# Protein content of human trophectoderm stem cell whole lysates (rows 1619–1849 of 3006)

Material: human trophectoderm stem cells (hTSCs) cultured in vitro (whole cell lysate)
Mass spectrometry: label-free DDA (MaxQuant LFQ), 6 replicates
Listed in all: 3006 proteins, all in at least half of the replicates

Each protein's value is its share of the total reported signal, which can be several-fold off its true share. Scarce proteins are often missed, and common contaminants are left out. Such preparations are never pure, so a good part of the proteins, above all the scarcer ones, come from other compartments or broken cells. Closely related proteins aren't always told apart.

| Gene | Description | Share (ppm) | Seen in |
| --- | --- | --- | --- |
| PRKCA | Protein kinase C alpha type | 47 | 6/6 |
| NHERF1 | Na(+)/H(+) exchange regulatory cofactor NHE-RF1 | 47 | 6/6 |
| EIF2B1 | Translation initiation factor eIF2B subunit alpha | 47 | 6/6 |
| TAF15 | TATA-binding protein-associated factor 2N | 47 | 6/6 |
| BICD2 | Protein bicaudal D homolog 2 | 46 | 6/6 |
| ATP6V1D | V-type proton ATPase subunit D | 46 | 6/6 |
| RHEB | GTP-binding protein Rheb | 46 | 6/6 |
| NUP107 | Nuclear pore complex protein Nup107 | 46 | 6/6 |
| DIS3 | Exosome complex exonuclease RRP44 | 46 | 6/6 |
| TJP2 | Tight junction protein 2 | 46 | 6/6 |
| FXR2 | RNA-binding protein FXR2 | 46 | 6/6 |
| OPA1 | Dynamin-like GTPase OPA1, mitochondrial | 46 | 6/6 |
| STRN3 | Striatin-3 | 46 | 5/6 |
| PPIF | Peptidyl-prolyl cis-trans isomerase F, mitochondrial | 46 | 4/6 |
| NUP35 | Nucleoporin NUP35 | 46 | 5/6 |
| STX5 | Syntaxin-5 | 46 | 6/6 |
| GMFB | Glia maturation factor beta | 46 | 6/6 |
| SCAMP2 | Secretory carrier-associated membrane protein 2 | 46 | 5/6 |
| SON | Protein SON | 46 | 6/6 |
| DCBLD2 | Discoidin, CUB and LCCL domain-containing protein 2 | 46 | 6/6 |
| MYO9B | Unconventional myosin-IXb | 46 | 6/6 |
| SLC25A4 | ADP/ATP translocase 1 | 45 | 5/6 |
| ENAH | Protein enabled homolog | 45 | 6/6 |
| PEPD | Xaa-Pro dipeptidase | 45 | 6/6 |
| RALB | Ras-related protein Ral-B | 45 | 6/6 |
| DYNLL1 | Dynein light chain 1, cytoplasmic | 45 | 5/6 |
| AP3S1 | AP-3 complex subunit sigma-1 | 45 | 6/6 |
| QPRT | Nicotinate-nucleotide pyrophosphorylase [carboxylating] | 45 | 6/6 |
| MMP14 | Matrix metalloproteinase-14 | 45 | 6/6 |
| EIF2B4 | Translation initiation factor eIF2B subunit delta | 45 | 5/6 |
| GCLM | Glutamate--cysteine ligase regulatory subunit | 45 | 6/6 |
| ARHGAP17 | Rho GTPase-activating protein 17 | 45 | 6/6 |
| FAM98B | Protein FAM98B | 45 | 6/6 |
| NUDCD1 | NudC domain-containing protein 1 | 45 | 6/6 |
| NMI | N-myc-interactor | 45 | 6/6 |
| STAM2 | Signal transducing adapter molecule 2 | 45 | 6/6 |
| SLC35B2 | Adenosine 3'-phospho 5'-phosphosulfate transporter 1 | 45 | 6/6 |
| DNMBP | Dynamin-binding protein | 45 | 6/6 |
| DKC1 | H/ACA ribonucleoprotein complex subunit DKC1 | 45 | 6/6 |
| ARPC3 | Actin-related protein 2/3 complex subunit 3 | 45 | 5/6 |
| MAP2K2 | Dual specificity mitogen-activated protein kinase kinase 2 | 44 | 5/6 |
| SRRT | Serrate RNA effector molecule homolog | 44 | 6/6 |
| EMC2 | ER membrane protein complex subunit 2 | 44 | 6/6 |
| NDUFB3 | NADH dehydrogenase [ubiquinone] 1 beta subcomplex subunit 3 | 44 | 5/6 |
| SMC2 | Structural maintenance of chromosomes protein 2 | 44 | 6/6 |
| GNPDA1 | Glucosamine-6-phosphate deaminase 1 | 44 | 5/6 |
| TOM1 | Target of Myb1 membrane trafficking protein | 44 | 6/6 |
| MFSD10 | Major facilitator superfamily domain-containing protein 10 | 44 | 6/6 |
| PPP2R5E | Serine/threonine-protein phosphatase 2A 56 kDa regulatory subunit epsilon isoform | 44 | 6/6 |
| SPART | Spartin | 44 | 5/6 |
| ARL8A | ADP-ribosylation factor-like protein 8A | 44 | 5/6 |
| SMS | Spermine synthase | 44 | 6/6 |
| NUP133 | Nuclear pore complex protein Nup133 | 44 | 6/6 |
| WDR12 | Ribosome biogenesis protein WDR12 | 44 | 5/6 |
| LAMP2 | Lysosome-associated membrane glycoprotein 2 | 44 | 5/6 |
| HLA-C | HLA class I histocompatibility antigen, C alpha chain | 44 | 4/6 |
| SART1 | U4/U6.U5 tri-snRNP-associated protein 1 | 44 | 6/6 |
| CDH2 | Cadherin-2 | 44 | 6/6 |
| POFUT2 | GDP-fucose protein O-fucosyltransferase 2 | 44 | 6/6 |
| PWP2 | Periodic tryptophan protein 2 homolog | 44 | 6/6 |
| LYPLA1 | Acyl-protein thioesterase 1 | 44 | 5/6 |
| CASP4 | Caspase-4 | 43 | 6/6 |
| AAK1 | AP2-associated protein kinase 1 | 43 | 6/6 |
| SDF2 | Stromal cell-derived factor 2 | 43 | 6/6 |
| MAP4K4 | Mitogen-activated protein kinase kinase kinase kinase 4 | 43 | 6/6 |
| SGTA | Small glutamine-rich tetratricopeptide repeat-containing protein alpha | 43 | 4/6 |
| BLVRB | Flavin reductase (NADPH) | 43 | 6/6 |
| MRPL24 | Large ribosomal subunit protein uL24m | 43 | 6/6 |
| ABR | Active breakpoint cluster region-related protein | 43 | 6/6 |
| POLR2A | DNA-directed RNA polymerase II subunit RPB1 | 43 | 6/6 |
| ATP6V1G1/ATP6V1G2 | V-type proton ATPase subunit G 1 | 43 | 6/6 |
| ZNF207 | BUB3-interacting and GLEBS motif-containing protein ZNF207 | 43 | 4/6 |
| CYB5R1 | NADH-cytochrome b5 reductase 1 | 43 | 5/6 |
| PRKCI | Protein kinase C iota type | 43 | 6/6 |
| CMPK1 | UMP-CMP kinase | 43 | 6/6 |
| TPP1 | Tripeptidyl-peptidase 1 | 43 | 6/6 |
| SUPT6H | Transcription elongation factor SPT6 | 43 | 6/6 |
| CLUH | Clustered mitochondria protein homolog | 43 | 6/6 |
| ERLEC1 | Endoplasmic reticulum lectin 1 | 43 | 5/6 |
| CTBP1 | C-terminal-binding protein 1 | 43 | 6/6 |
| A0A0B4J203 | Receptor protein-tyrosine kinase | 43 | 6/6 |
| GRSF1 | G-rich sequence factor 1 | 43 | 6/6 |
| PLCB3 | 1-phosphatidylinositol 4,5-bisphosphate phosphodiesterase beta-3 | 42 | 6/6 |
| NIT2 | Omega-amidase NIT2 | 42 | 6/6 |
| RALA | Ras-related protein Ral-A | 42 | 4/6 |
| ALDH1B1 | Aldehyde dehydrogenase X, mitochondrial | 42 | 6/6 |
| ATP5PB | ATP synthase peripheral stalk subunit b, mitochondrial | 42 | 4/6 |
| LACTB | Serine beta-lactamase-like protein LACTB, mitochondrial | 42 | 5/6 |
| SLC16A3 | Monocarboxylate transporter 4 | 42 | 6/6 |
| SGSH | N-sulphoglucosamine sulphohydrolase | 42 | 5/6 |
| CISD1 | CDGSH iron-sulfur domain-containing protein 1 | 42 | 6/6 |
| CLASP1 | CLIP-associating protein 1 | 42 | 6/6 |
| PPP2R5D | Serine/threonine-protein phosphatase 2A 56 kDa regulatory subunit delta isoform | 42 | 6/6 |
| VAMP3 | Vesicle-associated membrane protein 3 | 42 | 5/6 |
| PNPT1 | Polyribonucleotide nucleotidyltransferase 1, mitochondrial | 42 | 6/6 |
| TUBG1/TUBG2 | Tubulin gamma-1 chain | 42 | 6/6 |
| ITGA3 | Integrin alpha-3 | 42 | 6/6 |
| SMARCC1 | SWI/SNF complex subunit SMARCC1 | 42 | 6/6 |
| FTL | Ferritin light chain | 42 | 4/6 |
| ATP2B1 | Plasma membrane calcium-transporting ATPase 1 | 42 | 6/6 |
| MRPL4 | Large ribosomal subunit protein uL4m | 42 | 6/6 |
| CHERP | Calcium homeostasis endoplasmic reticulum protein | 42 | 6/6 |
| ZW10 | Centromere/kinetochore protein zw10 homolog | 41 | 6/6 |
| WDR44 | WD repeat-containing protein 44 | 41 | 6/6 |
| DDAH1 | N(G),N(G)-dimethylarginine dimethylaminohydrolase 1 | 41 | 5/6 |
| MPST | 3-mercaptopyruvate sulfurtransferase | 41 | 6/6 |
| DHRS7 | Dehydrogenase/reductase SDR family member 7 | 41 | 6/6 |
| CIAPIN1 | Anamorsin | 41 | 5/6 |
| GMPPA | Mannose-1-phosphate guanylyltransferase regulatory subunit alpha | 41 | 6/6 |
| CYC1 | Cytochrome c1, heme protein, mitochondrial | 41 | 6/6 |
| POLDIP3 | Polymerase delta-interacting protein 3 | 41 | 6/6 |
| GEMIN5 | Gem-associated protein 5 | 41 | 6/6 |
| NPM3 | Nucleoplasmin-3 | 41 | 5/6 |
| ACAD9 | Complex I assembly factor ACAD9, mitochondrial | 41 | 6/6 |
| CD47 | Leukocyte surface antigen CD47 | 41 | 4/6 |
| PIN1 | Peptidyl-prolyl cis-trans isomerase NIMA-interacting 1 | 40 | 5/6 |
| PTCD3 | Small ribosomal subunit protein mS39 | 40 | 6/6 |
| RMDN3 | Regulator of microtubule dynamics protein 3 | 40 | 5/6 |
| ME1 | NADP-dependent malic enzyme | 40 | 6/6 |
| DPM1 | Dolichol-phosphate mannosyltransferase subunit 1 | 40 | 6/6 |
| UBE2S | Ubiquitin-conjugating enzyme E2 S | 40 | 6/6 |
| PLRG1 | Pleiotropic regulator 1 | 40 | 6/6 |
| PDLIM3 | PDZ and LIM domain protein 3 | 40 | 6/6 |
| CUL1 | Cullin-1 | 40 | 6/6 |
| ATP5MK | ATP synthase F(0) complex subunit k, mitochondrial | 40 | 6/6 |
| ATG7 | Ubiquitin-like modifier-activating enzyme ATG7 | 40 | 6/6 |
| SH3BP4 | SH3 domain-binding protein 4 | 40 | 6/6 |
| MCTS1/MCTS2 | Malignant T-cell-amplified sequence 1 | 40 | 4/6 |
| MRPS7 | Small ribosomal subunit protein uS7m | 40 | 6/6 |
| ARHGEF2 | Rho guanine nucleotide exchange factor 2 | 40 | 6/6 |
| PYM1 | Partner of Y14 and mago | 40 | 6/6 |
| NDUFS5 | NADH dehydrogenase [ubiquinone] iron-sulfur protein 5 | 40 | 6/6 |
| ASAH1 | Acid ceramidase | 40 | 6/6 |
| TAOK3 | Serine/threonine-protein kinase TAO3 | 40 | 6/6 |
| PKN2 | Serine/threonine-protein kinase N2 | 40 | 5/6 |
| RIGI | Antiviral innate immune response receptor RIG-I | 40 | 6/6 |
| DDX39A | ATP-dependent RNA helicase DDX39A | 40 | 5/6 |
| HOOK3 | Protein Hook homolog 3 | 39 | 6/6 |
| HBS1L | HBS1-like protein | 39 | 6/6 |
| PRPSAP2 | Phosphoribosyl pyrophosphate synthase-associated protein 2 | 39 | 6/6 |
| ANXA3 | Annexin A3 | 39 | 5/6 |
| DHX30 | ATP-dependent RNA helicase DHX30 | 39 | 6/6 |
| SHC1 | SHC-transforming protein 1 | 39 | 6/6 |
| LEMD3 | Inner nuclear membrane protein Man1 | 39 | 6/6 |
| EEF1E1 | Eukaryotic translation elongation factor 1 epsilon-1 | 39 | 5/6 |
| WDR36 | WD repeat-containing protein 36 | 39 | 6/6 |
| PIGS | GPI-anchor transamidase component PIGS | 39 | 6/6 |
| RAD50 | DNA repair protein RAD50 | 39 | 6/6 |
| MIA3 | Transport and Golgi organization protein 1 homolog | 39 | 6/6 |
| SART3 | Spliceosome associated factor 3, U4/U6 recycling protein | 38 | 6/6 |
| SMAD3 | Mothers against decapentaplegic homolog 3 | 38 | 6/6 |
| UBE2Z | Ubiquitin-conjugating enzyme E2 Z | 38 | 6/6 |
| L1CAM | Neural cell adhesion molecule L1 | 38 | 6/6 |
| NOTCH2 | Neurogenic locus notch homolog protein 2 | 38 | 6/6 |
| ZPR1 | Zinc finger protein ZPR1 | 38 | 6/6 |
| UBA3 | NEDD8-activating enzyme E1 catalytic subunit | 38 | 6/6 |
| LYPLA2 | Acyl-protein thioesterase 2 | 38 | 5/6 |
| CARS2 | Probable cysteine--tRNA ligase, mitochondrial | 38 | 6/6 |
| SEPTIN8 | Septin-8 | 38 | 5/6 |
| UBE2M | NEDD8-conjugating enzyme Ubc12 | 38 | 4/6 |
| CUL4B | Cullin-4B | 38 | 5/6 |
| KYNU | Kynureninase | 38 | 6/6 |
| CDC20 | Cell division cycle protein 20 homolog | 38 | 6/6 |
| GBA1 | Lysosomal acid glucosylceramidase | 38 | 6/6 |
| TM9SF2 | Transmembrane 9 superfamily member 2 | 38 | 4/6 |
| AKAP12 | A-kinase anchor protein 12 | 38 | 6/6 |
| DNAAF5 | Dynein axonemal assembly factor 5 | 38 | 6/6 |
| IST1 | IST1 homolog | 38 | 6/6 |
| NDUFAF2 | NADH dehydrogenase [ubiquinone] 1 alpha subcomplex assembly factor 2 | 38 | 6/6 |
| NRAS | GTPase NRas | 38 | 6/6 |
| ATP5ME | ATP synthase F(0) complex subunit e, mitochondrial | 38 | 4/6 |
| RRS1 | Ribosome biogenesis regulatory protein homolog | 38 | 6/6 |
| MICAL1 | [F-actin]-monooxygenase MICAL1 | 38 | 6/6 |
| MYO6 | Unconventional myosin-VI | 37 | 6/6 |
| MMUT | Methylmalonyl-CoA mutase, mitochondrial | 37 | 6/6 |
| PRKAA1 | 5'-AMP-activated protein kinase catalytic subunit alpha-1 | 37 | 6/6 |
| NUP54 | Nucleoporin p54 | 37 | 6/6 |
| ATP2C1 | Calcium-transporting ATPase type 2C member 1 | 37 | 6/6 |
| MRPS31 | Small ribosomal subunit protein mS31 | 37 | 6/6 |
| EMC3 | ER membrane protein complex subunit 3 | 37 | 5/6 |
| AXL | Tyrosine-protein kinase receptor UFO | 37 | 6/6 |
| RFTN1 | Raftlin | 37 | 6/6 |
| LEMD2 | LEM domain-containing protein 2 | 37 | 5/6 |
| ATP6V1C1 | V-type proton ATPase subunit C 1 | 37 | 6/6 |
| SPCS3 | Signal peptidase complex subunit 3 | 37 | 4/6 |
| TM9SF1 | Transmembrane 9 superfamily member 1 | 37 | 5/6 |
| PDLIM4 | PDZ and LIM domain protein 4 | 37 | 6/6 |
| PEX14 | Peroxisomal membrane protein PEX14 | 37 | 6/6 |
| TBL1XR1 | F-box-like/WD repeat-containing protein TBL1XR1 | 37 | 6/6 |
| PIP4K2B | Phosphatidylinositol 5-phosphate 4-kinase type-2 beta | 37 | 6/6 |
| RBM10 | RNA-binding protein 10 | 37 | 6/6 |
| SLAIN2 | SLAIN motif-containing protein 2 | 37 | 5/6 |
| FKBP15 | FK506-binding protein 15 | 37 | 6/6 |
| MPG | DNA-3-methyladenine glycosylase | 37 | 6/6 |
| LANCL1 | Glutathione S-transferase LANCL1 | 37 | 5/6 |
| ATP5MG | ATP synthase F(0) complex subunit g, mitochondrial | 36 | 5/6 |
| ADARB1 | Double-stranded RNA-specific editase 1 | 36 | 6/6 |
| PTGES2 | Prostaglandin E synthase 2 | 36 | 5/6 |
| CPSF3 | Cleavage and polyadenylation specificity factor subunit 3 | 36 | 5/6 |
| SGPL1 | Sphingosine-1-phosphate lyase 1 | 36 | 6/6 |
| SDF2L1 | Stromal cell-derived factor 2-like protein 1 | 36 | 6/6 |
| TRMT10C | tRNA methyltransferase 10 homolog C | 36 | 6/6 |
| DR1 | Protein Dr1 | 36 | 5/6 |
| ISG15 | Ubiquitin-like protein ISG15 | 36 | 5/6 |
| WFS1 | Wolframin | 36 | 6/6 |
| RBM12 | RNA-binding protein 12 | 36 | 6/6 |
| U2SURP | U2 snRNP-associated SURP motif-containing protein | 36 | 6/6 |
| CHP1 | Calcineurin B homologous protein 1 | 36 | 6/6 |
| SORBS3 | Vinexin | 36 | 6/6 |
| NMD3 | 60S ribosomal export protein NMD3 | 36 | 6/6 |
| YIPF3 | Protein YIPF3 | 36 | 6/6 |
| MEMO1 | Protein MEMO1 | 36 | 6/6 |
| DDX27 | Probable ATP-dependent RNA helicase DDX27 | 36 | 6/6 |
| RND3 | Rho-related GTP-binding protein RhoE | 36 | 6/6 |
| STING1 | Stimulator of interferon genes protein | 35 | 6/6 |
| GOSR1 | Golgi SNAP receptor complex member 1 | 35 | 5/6 |
| CISD2 | CDGSH iron-sulfur domain-containing protein 2 | 35 | 6/6 |
| CD9 | CD9 antigen | 35 | 4/6 |
| NIFK | MKI67 FHA domain-interacting nucleolar phosphoprotein | 35 | 6/6 |
| BIN1 | Myc box-dependent-interacting protein 1 | 35 | 5/6 |
| OPTN | Optineurin | 35 | 6/6 |
| ABI1 | Abl interactor 1 | 35 | 6/6 |
| CCNB1 | G2/mitotic-specific cyclin-B1 | 35 | 5/6 |
| EHD3 | EH domain-containing protein 3 | 35 | 5/6 |
| NCK1 | SH2/SH3 adapter protein NCK1 | 35 | 6/6 |
| POGLUT3 | Protein O-glucosyltransferase 3 | 35 | 6/6 |
| GOSR2 | Golgi SNAP receptor complex member 2 | 35 | 4/6 |
| CCN1 | CCN family member 1 | 35 | 3/6 |
| NDUFB7 | NADH dehydrogenase [ubiquinone] 1 beta subcomplex subunit 7 | 35 | 5/6 |
| UBXN4 | UBX domain-containing protein 4 | 35 | 6/6 |
| VPS18 | Vacuolar protein sorting-associated protein 18 homolog | 35 | 3/6 |